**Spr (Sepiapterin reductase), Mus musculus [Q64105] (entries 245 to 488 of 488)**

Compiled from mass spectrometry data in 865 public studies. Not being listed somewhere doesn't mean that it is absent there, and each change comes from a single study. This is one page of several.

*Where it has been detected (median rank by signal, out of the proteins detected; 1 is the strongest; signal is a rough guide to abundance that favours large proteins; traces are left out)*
* cone photoreceptors  #650 of 1100 (1 study)
* RIL-175 cells  #850 of 1900 (1 study)
* RAW264.7 cells (Mus musculus with Streptococcus suis)  #1000 of 2800 (1 study)
* cytotoxic T cells  #1600 of 6600 (5 studies, 1100 to 1900)
* kidney (Mus musculus with Mouse kidney parvovirus)  #900 of 2100 (1 study)
* colon secretory progenitor cells  #660 of 1100 (1 study)
* oocytes  #890 of 2000 (7 studies, 340 to 2900)
* blood progenitor cells  #1800 of 8300 (1 study)
* podocytes  #1500 of 5500 (2 studies, 1400 to 1600)
* C2C12 myoblasts  #820 of 1700 (1 study)
* retinal progenitor cells  #1400 of 4700 (1 study)
* pancreatic ductal adenocarcinoma xenograft (Homo sapiens with Mus musculus)  #1100 of 2800 (1 study)
* cortical neurons  #1400 of 5200 (8 studies, middle half 1400 to 2100)
* TtT/GF cells  #900 of 2000 (1 study)
* bone marrow  #1600 of 6200 (3 studies, 670 to 1700)
* kidney abscess (Mus musculus with Staphylococcus aureus)  #940 of 2100 (1 study)
* natural killer cells  #1400 of 4600 (2 studies)
* Hoxb8-derived macrophages  #1500 of 5100 (2 studies, 920 to 2000)
* hippocampal neurons  #1800 of 7300 (2 studies, 1700 to 1800)
* Th17 cells  #1400 of 4600 (2 studies, 850 to 2000)
* mammary xenograft tumor (Homo sapiens with Mus musculus)  #1900 of 8100 (1 study)
* MII oocytes  #1300 of 3800 (4 studies, 470 to 2700)
* cultured hippocampal neurons  #1400 of 4400 (1 study)
* induced regulatory T cells  #1300 of 3800 (1 study)
* pulmonary artery smooth muscle cells  #1000 of 2200 (1 study)
* synovial fluid  #960 of 2000 (1 study)
* hippocampal slice culture  #910 of 1800 (1 study)
* Purkinje cells  #1100 of 2600 (1 study)
* skin  #1100 of 2600 (4 studies, 710 to 1400)
* splenic CD4+ T cells  #910 of 1700 (1 study)
* MutuDC cells  #1800 of 6400 (1 study)
* mini-oocytes  #1800 of 6000 (1 study)
* germinal vesicle oocytes  #1400 of 3800 (2 studies, 560 to 2300)
* Hoxb8 progenitor cells  #1600 of 4800 (1 study)
* cortical GFP-negative cells  #1500 of 3900 (2 studies, 1400 to 1500)
* cerebrospinal fluid  #1000 of 1900 (3 studies, 890 to 1200)
* granulosa cells  #1400 of 3200 (1 study)
* bone marrow monocytes  #1500 of 4100 (1 study)
* spermatogonia  #1800 of 5900 (2 studies, 1500 to 2200)
* blood plasma  #1100 of 1900 (2 studies, 960 to 1100)
* embryo head  #2100 of 7400 (1 study)
* skeletal muscle fibers  #1000 of 1800 (1 study)
* saliva  #1300 of 2700 (1 study)
* Th2 cells  #2100 of 7200 (2 studies, 1400 to 2800)
* femur  #1500 of 3700 (2 studies, 660 to 2400)
* hippocampal graft (Homo sapiens with Mus musculus)  #2200 of 7600 (1 study)
* KP-1 cells  #1500 of 3600 (1 study)
* lymph node fibroblastic reticular cells  #1300 of 2800 (1 study)
* AML cells  #1900 of 5600 (1 study)
* suprachiasmatic nucleus  #980 of 1500 (1 study)
* T-cell blasts  #1600 of 4100 (1 study)
* tendon  #1400 of 3000 (2 studies, 1300 to 1500)
* MEF cells  #1800 of 5100 (1 study)
* late 2-cell embryo  #1900 of 5200 (2 studies, 1600 to 2100)
* bone marrow-derived dendritic cells  #1400 of 2900 (2 studies, 1300 to 1400)
* forearm bone  #2100 of 6400 (1 study)
* B cells  #2000 of 6000 (3 studies, 1800 to 2200)
* superior mesenteric artery  #1300 of 2400 (1 study)
* mIMCD-3 cells  #1900 of 5100 (2 studies, 1600 to 2100)
* bone marrow-derived dendritic cells (Mus musculus with Murine coronavirus)  #1300 of 2600 (1 study)
* Pfa1 embryonic fibroblasts  #1200 of 1900 (1 study)
* macrophages  #2000 of 5500 (2 studies, 1400 to 2600)
* lung tumor-derived cells  #1200 of 1800 (1 study)
* mixed forebrain culture  #1600 of 3300 (1 study)
* back skin dermis  #1200 of 1900 (1 study)
* primary myoblasts  #1900 of 5000 (2 studies, 1600 to 2300)
* hematopoietic progenitor cells  #2300 of 6600 (1 study)
* late 1-cell embryo  #2000 of 5200 (2 studies, 1700 to 2300)
* reticulocytes  #1300 of 2000 (1 study)
* ear dermis  #1300 of 2000 (1 study)
* pelvis  #2300 of 6100 (1 study)
* ML-1 cells  #2500 of 7000 (1 study)
* cortical neurons (Mus musculus with West Nile virus)  #2100 of 4800 (1 study)
* lineage-negative bone marrow cells  #1900 of 4000 (1 study)
* bone marrow inflammatory monocytes  #2400 of 6700 (1 study)
* activated B cells  #2600 of 7800 (2 studies, 2400 to 2900)
* tail tendon  #1400 of 2300 (1 study)
* sperm  #2000 of 4200 (3 studies, 1800 to 2100)
* NSC-34 cells  #2400 of 6300 (1 study)
* MIN6 cells  #2300 of 5600 (2 studies, 1600 to 3100)
* lung neutrophils  #2000 of 4000 (2 studies, 1900 to 2100)
* blood basophils  #2000 of 3700 (1 study)
* MH22a cells  #2600 of 6300 (1 study)
* inhibitory forebrain neurons  #2000 of 3800 (1 study)
* marginal zone B cells  #2300 of 4900 (1 study)
* splenic marginal zone B cells  #2300 of 4900 (1 study)
* round spermatids  #2700 of 6100 (2 studies, 2500 to 2800)
* kidney medullary cells  #2300 of 4200 (1 study)
* spleen B cells  #2800 of 5900 (2 studies, 2500 to 3100)
* blood myeloid cells  #2900 of 6000 (1 study)
* calvaria  #2700 of 4600 (1 study)
* bone marrow neutrophils  #2400 of 3400 (1 study)
* Hoxb8-derived neutrophils  #2600 of 3900 (1 study)
* tenocytes  #3400 of 6200 (1 study)
* bone marrow pro/pre-B cells  #2900 of 4200 (1 study)

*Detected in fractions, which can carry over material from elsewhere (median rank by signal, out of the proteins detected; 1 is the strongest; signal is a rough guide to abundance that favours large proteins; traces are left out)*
* small intestine, extracellular vesicles  #110 of 900 (1 study)
* liver, cytoplasm  #340 of 6600 (1 study)
* hippocampus, cytosol  #420 of 7800 (1 study)
* kidney, nuclear extract  #460 of 7200 (1 study)
* cancer-associated fibroblasts, culture medium  #360 of 3400 (1 study)
* cerebral cortex, cytosol  #590 of 8200 (1 study)
* bone marrow, cytoplasm  #570 of 7300 (1 study)
* brain, membranes  #220 of 1100 (1 study)
* gastrocnemius muscle, soluble fraction  #450 of 4300 (1 study)
* skeletal muscle, cytosol  #270 of 1500 (1 study)
* hepatic stellate cells, cytosol  #400 of 3100 (1 study)
* liver, membranes  #430 of 3500 (1 study)
* heart, mitochondria  #360 of 2400 (2 studies, 260 to 460)
* liver, extracellular vesicles  #270 of 1400 (1 study)
* cortical neuron neurites, neurites  #510 of 4500 (1 study)
* skeletal muscle, soluble fraction  #440 of 3100 (1 study)
* lung, nuclear extract  #720 of 7400 (1 study)
* brain microvessels, microvascular fragments  #800 of 9100 (1 study)
* kidney, extracted fraction  #410 of 2300 (1 study)
* lung, soluble fraction  #380 of 1900 (1 study)
* embryonic fibroblasts, cytoplasm  #390 of 2000 (1 study)
* liver, nuclear extract  #710 of 6500 (1 study)
* C2C12 cells, cytoplasm  #760 of 6900 (1 study)
* liver, post-nuclear supernatant  #590 of 3800 (1 study)
* hippocampus, soluble fraction  #380 of 1500 (1 study)
* retina photoreceptor segments, photoreceptor segments  #590 of 3000 (1 study)
* heart, membranes  #670 of 3800 (2 studies, 670 to 680)
* cortical neuron soma, soma  #860 of 5800 (1 study)
* embryonic stem cells, nucleus  #730 of 4200 (1 study)
* kidney, mitochondria  #450 of 1600 (1 study)
* primary hepatocytes, culture medium  #640 of 2900 (1 study)
* embryonic stem cells, cytosol  #720 of 3300 (1 study)
* retina outer nuclear layer, outer nuclear layer  #720 of 3200 (1 study)
* brain, mitochondria  #670 of 2700 (2 studies, 650 to 680)
* brain, synaptoneurosomes  #850 of 4300 (1 study)
* lung, insoluble fraction  #580 of 2000 (1 study)
* small intestinal epithelial cells, cytosol  #930 of 4900 (1 study)
* iKras PDAC cells, OOPS organic phase  #710 of 2600 (1 study)
* brain endothelial cells, extracellular vesicles  #980 of 4900 (1 study)
* retina, membranes  #930 of 4200 (1 study)
* heart left ventricle, soluble fraction  #1100 of 5500 (1 study)
* cerebral cortex, synaptosomes  #1200 of 6400 (2 studies, 1100 to 1300)
* astrocytes, culture medium  #880 of 3400 (1 study)
* hippocampus, synaptosomes  #1100 of 5000 (3 studies, 840 to 1100)
* pancreas, soluble fraction  #1000 of 4000 (1 study)
* MH-S cells, extracellular vesicles  #1100 of 4300 (1 study)
* striatum, synaptosomes  #1500 of 7800 (1 study)
* cerebral cortex, synaptoneurosomes  #1600 of 8600 (1 study)
* lung, extracellular vesicles  #1100 of 3600 (1 study)
* brown adipose tissue, mitochondria  #1200 of 4300 (1 study)
* stem cells, chromatin  #1400 of 4600 (1 study)
* gonadal white adipocytes, culture medium  #1800 of 6900 (1 study)
* embryonic stem cells, chromatin  #2300 of 7900 (1 study)
* bone marrow, membranes  #2500 of 8500 (1 study)

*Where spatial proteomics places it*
* cytosol  E14TG2a cells
* actin-binding proteins  cortical neurons
* cytoplasm  liver

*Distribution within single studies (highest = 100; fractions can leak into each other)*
* kidney 100, thymus 40, spleen 37, lung 31
* liver 100, kidney 78, brain 36
* heart 100, skeletal muscle 88, liver 72, kidney 66, down to bone marrow 18
* sciatic nerve 100, dorsal spinal cord 75, paw skin 38, dorsal root ganglion 35
* fractions of neural stem cells: cytosol 100, whole 46, nucleus 4
* fractions of 4T1 cells: large extracellular vesicles 100, small extracellular vesicles 88, 2800 g pellet 81, blebbisomes 46, down to motile vesicles 33

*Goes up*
* trametinib plus nintedanib (3 days) vs untreated, in secreted proteins in concentrated culture supernatant of mouse 9091 pancreatic cancer cells: 3.9x (n=3)
* trametinib plus nintedanib (7 days) vs untreated, in secreted proteins in concentrated culture supernatant of mouse 9091 pancreatic cancer cells: 3.9x (n=3)
* 5 days after Trypanosoma brucei brucei infection vs before infection, in control Black mice, in blood plasma of C57BL/6 (Black) mice: 8.5x (n=4)
* 5 days after Trypanosoma brucei brucei infection vs before infection, in haptoglobin-knockout mice, in blood plasma of haptoglobin-knockout mice: 3.7x (n=4)
* day 3 vs day 0 of reprogramming, wild-type, in mouse embryonic fibroblasts and early iPSC colonies during reprogramming with Yamanaka factors: 1.9x (n=3)
* day 3 vs day 0 of reprogramming, CYLD-deficient, in mouse embryonic fibroblasts and early iPSC colonies during reprogramming with Yamanaka factors: 1.9x (n=3)
* wild-type LSD1 rescue vs Lsd1 knockout, in mouse CCE embryonic stem cells: 1.5x (n=4)
* differentiated enterocyte-like state (Wnt inhibition with IWP-2) vs crypt-like state (Wnt stimulation with CHIR99021), in mini-gut organoids grown from mouse Lgr5+ intestinal stem cells in Matrigel: 2x (n=3)
* differentiated (Wnt inhibition, IWP-2) vs crypt-like (Wnt stimulation, CHIR99021), in mini-gut organoids grown in Matrigel from mouse Lgr5+ intestinal stem cells: 2x (n=3)
* 4 weeks vs 1 week of age, in kidney of C57BL/6J mice: 2.3x (n=10)
* postnatal day 30 vs postnatal day 1, wild type, in whole lenses of postnatal day 30 C57BL/6J mice vs whole lenses of postnatal day 1 C57BL/6J mice: 1.3x (n=3)
* 4 weeks vs 1 week of age, in liver of C57BL/6J mice: 1.6x (n=10)
* hepatocyte-specific Atg7 knockout vs control, in cytoplasmic fraction of livers from 3-month-old C57BL/6 mice: 1.5x
* IgE, IL-4 and IL-33 vs untreated, in cultured primary mouse mast cells: 1.5x (n=4)
* IFN-γ activation vs resting, in phagosomes isolated from RAW264.7 mouse macrophages: quantified only in IFN-γ (n=3)
* old vs young, in back skin of mice: 1.4x (n=4)
* 4 weeks vs 1 week of age, in spleen of C57BL/6J mice: 1.6x (n=10)
* human aromatase overexpression (AROM+) vs wild type, in testis of 11-month-old male mice: 1.6x (n=3)

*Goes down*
* high-fat diet vs regular chow diet, 6 months, in aorta of Ldlr-deficient mice: 1.7x (n=4)
* LPS + IL-4 stimulation vs naive, in primary B cells from mouse lymph nodes, activated in culture: 2.1x (n=3)
* activated vs naive, in primary B cells from mouse lymph nodes: 1.6x (n=3)
* LPS and IL-4 (24 h) vs naive, in CD19+ B cells sorted from lymph nodes of adult C57BL/6 mice: 1.7x (n=3)
* cold (6 °C) for 7 days vs thermoneutrality (30 °C), in crude mitochondrial fraction from brown adipose tissue of adult mice: 1.5x (n=3)
* Zbed6 knockout vs wild type, in C2C12 mouse myoblast cells: 1.5x
* CD3/CD28 stimulation for 48 h vs not stimulated, Foxk1 knockout, in CD8+ T cells from wild-type mice: 2.3x (n=4)
* neonatal vs normal-hearing adult, in cochleae of male BALB/c mice vs cochleae of adult male BALB/c mice: 2.8x (n=3)
* DSS colitis day 10 vs healthy, in decellularized extracellular matrix of colon from mice: 3.7x (n=5)
* DSS colitis day 80 vs healthy, in decellularized extracellular matrix of colon from mice: 2.3x (n=5)
* wild-type C. rodentium-attached cells (6 dpi) vs uninfected, in EpCAM+ colonic epithelial cells sorted from distal colon of C57BL/6 mice: 1.7x (n=3)
* CRM12 C. rodentium-attached cells (6 dpi) vs uninfected, in EpCAM+ colonic epithelial cells sorted from distal colon of C57BL/6 mice: 1.7x (n=3)
* CYLD-deficient vs wild-type, day 3 of reprogramming, in mouse embryonic fibroblasts and early iPSC colonies during reprogramming with Yamanaka factors: 1.8x (n=3)
* CYLD-deficient vs wild-type, day 4 of reprogramming, in mouse embryonic fibroblasts and early iPSC colonies during reprogramming with Yamanaka factors: 2.1x (n=3)
* 72 h of epiblast-like cell induction vs untreated, in mouse embryonic stem cells (E14TG2a) differentiated towards epiblast-like cells: 1.6x (n=4)
* serum/LIF steady state vs 2iL ground state, in mouse E14Tg2a embryonic stem cells: 1.6x (n=3)
* Lsd1 knockout vs wild type, in mouse CCE embryonic stem cells: 1.4x (n=4)
* 8 weeks high-fat diet vs 8 weeks regular chow, in epididymal visceral white adipose tissue of mice: 7.5x (n=5)
* 4 weeks high-fat diet then 4 weeks chow vs 8 weeks regular chow, in epididymal visceral white adipose tissue of mice: 6x (n=5)
* COX10 knockout vs wild type, in gastrocnemius muscle of adult male mice: 2.1x (n=3)
* Ssbp1 knockout vs control, in ultrapure mitochondria isolated from hearts of 11-week-old mice: 1.7x (n=5)
* Ssbp1 knockout vs control, in ultrapure mitochondria isolated from hearts of 17-week-old mice: 1.9x (n=5)
* cardiac-specific Cox10 knockout vs wild type, in heart of young mice: 1.4x (n=5)
* Tfam knockout vs control, in Percoll-purified mitochondria from hearts of mice: 2.3x (n=2)
* Mterf4 knockout vs control, in Percoll-purified mitochondria from hearts of mice: 3x (n=4)
* Lrpprc knockout vs control, in Percoll-purified mitochondria from hearts of mice: 2.7x (n=3)
* Twnk knockout vs control, in Percoll-purified mitochondria from hearts of mice: 1.6x (n=3)
* Lrpprc knockout vs control at 7 weeks of age, in Percoll-purified mitochondria from hearts of mice: 1.9x (n=4)
* day 4 neutrophils vs day 0 progenitors, control cells, in neutrophils differentiated from mouse Hoxb8 cells for 4 days vs mouse Hoxb8 cell-derived progenitors, before differentiation: 2.2x (n=3)
* wild-type Citrobacter rodentium infection vs uninfected, in intestinal epithelial cells isolated from the colon of mice: 1.6x (n=2)
* unilateral ureteral obstruction vs sham operation, in kidney of adult mice: 2.2x (n=5)
* DEN-induced tumor vs nontumor tissue of DEN-treated mice, in mitochondria isolated from liver of adult C3H/HeJ mice: 1.6x (n=9)
* MYC-driven hepatocellular carcinoma (MYC on) vs normal liver (MYC off), in liver of LAP-tTA/tetO-MYC mice: 2.3x (n=9)
* osmotic stress (sucrose 450 mosm/L, 24 h) vs control medium, both mock transfected, in mouse embryonic fibroblast (MEF) cells: 1.7x (n=5)
* osmotic stress (sucrose 450 mosm/L, 24 h) vs control medium, both Bpgm knockdown, in mouse embryonic fibroblast (MEF) cells: 1.7x (n=5)
* 4F mini-oocytes (day 21) vs in vivo fully grown oocytes, in oocyte-like cells (mini-oocytes) induced in culture from mouse embryonic stem cells vs fully grown oocytes collected from ovaries of mice: 1.7x (n=3)
* valinomycin with oleic acid vs valinomycin alone, in mouse NIH-3T3 fibroblasts: 2.1x (n=3)
* postnatal day 15 vs day 10, in oocytes isolated from mouse ovaries: 1.7x (n=6)
* Pkp2 conditional knockout vs control, in right ventricle of mice: 1.5x (n=5)
* skin incision vs sham, in skin of mice: 1.8x (n=3)
* activated (CD11a-positive) vs control (CD11a-negative) CD4+ T cells, in wild-type mice, in flow-sorted splenic CD4+ T cells from Plasmodium chabaudi-infected mice at day 6 of infection: 2.8x (n=3)
* activated (CD11a-positive) vs control (CD11a-negative) CD4+ T cells, in P2rx7 knockout mice, in flow-sorted splenic CD4+ T cells from Plasmodium chabaudi-infected mice at day 6 of infection: 2.5x (n=3)

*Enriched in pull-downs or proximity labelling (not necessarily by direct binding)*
* 10 µM sterculic acid vs vehicle, no LPS, in streptavidin pull-downs of biotin-tetrazine clicked proteins from mouse DC2.4 dendritic cells: 2.2x (n=3)
* 10 µM sterculic acid vs vehicle, both after 100 ng/mL LPS for 24 h, in streptavidin pull-downs of biotin-tetrazine clicked proteins from mouse DC2.4 dendritic cells: 2.8x (n=3)

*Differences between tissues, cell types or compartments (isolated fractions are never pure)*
* MoVes vs small EVs, in extracellular vesicles from mouse 4T1 breast cancer cells: 2.3x lower (n=3)
* MoVes vs large EVs, in extracellular vesicles from mouse 4T1 breast cancer cells: 3.4x lower (n=3)
* brain capillary fraction vs whole brain lysate, in Mus musculus: 3.4x lower (n=4)
* isolated brain endothelial cells vs full brain tissue, in Mus musculus: 1.7x higher (n=4)
* GFP-positive interneurons vs GFP-negative cells, both sham, in Mus musculus: 1.5x lower (n=6)
* dorsal spinal cord vs dorsal root ganglia, in Mus musculus: 2.1x higher (n=6)
* nuclear extract vs cytosolic fraction, in fractions of E14 mouse embryonic stem cells: 7.6x lower (n=2)
* heart vs skeletal muscle mitochondria, fed, in Mus musculus mitochondria: 7x higher (n=5)
* kidney vs brain, in Mus musculus: 1.6x higher (n=2)
* kidney vs brain, in Mus musculus: 2.1x higher (n=2)
* kidney vs liver, ZT4, in Mus musculus nuclear extract: 1.6x higher (n=3)
* kidney vs liver, ZT7, in Mus musculus nuclear extract: 2.2x higher (n=3)
* kidney vs liver, ZT10, in Mus musculus nuclear extract: 1.8x lower (n=3)
* abscess vs cortex, 4 days post infection, in Mus musculus: 3.8x lower (n=3)
* liver vs brain, in Mus musculus: 1.7x higher (n=2)
* liver vs brain, in Mus musculus: 2.8x higher (n=2)
* lung vs kidney, in Mus musculus: 3.6x lower (n=3)
* lung vs liver, in Mus musculus membranes: 4.8x lower (n=3)
* lung vs liver, ZT10, in Mus musculus nuclear extract: 3.2x lower (n=3)
* nucleus vs whole cell input, in mouse neural stem cells: 12x lower (n=4)
* nucleus vs cytosol, in mouse neural stem cells: 26x lower (n=4)
* pDC vs cDC2, in Mus musculus: 2.7x higher (n=4)
* podocytes vs endothelial cells, in Mus musculus: 1.8x lower (n=5)
* epithelial cell-enriched fraction vs whole jejunum tissue, in Mus musculus: 2.2x lower (n=9)